MZT2B (Uncharacterized protein) in Gallus gallus [A0A1D5NZK1]

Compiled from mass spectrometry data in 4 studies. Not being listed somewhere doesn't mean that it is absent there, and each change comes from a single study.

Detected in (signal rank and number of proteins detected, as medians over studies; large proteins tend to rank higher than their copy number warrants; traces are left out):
midbrain: rank 2800 of 5800 (1 study)
chondrogenic micromass culture: rank 3100 of 5900 (1 study)
DT40 cells: rank 3900 of 6100 (1 study)
brain: rank 4000 of 6300 (1 study)

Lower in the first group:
chondrogenic micromass cultures from chicken embryonic limb bud chondroprogenitor cells | day 15 vs day 1 of chondrogenic culture | quantified only in Day 1 (n=3)
chondrogenic micromass cultures from chicken embryonic limb bud chondroprogenitor cells | day 6 vs day 1 of chondrogenic culture | quantified only in Day 1 (n=3)

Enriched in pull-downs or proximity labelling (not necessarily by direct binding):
pull-downs of centriolar satellites from sucrose gradient fractions of chicken STIL knockout DT40 cells expressing PCM1-GFP | anti-GFP pull-down of PCM1-GFP vs IgG control pull-down, in STIL knockout cells | 5.5× (n=4)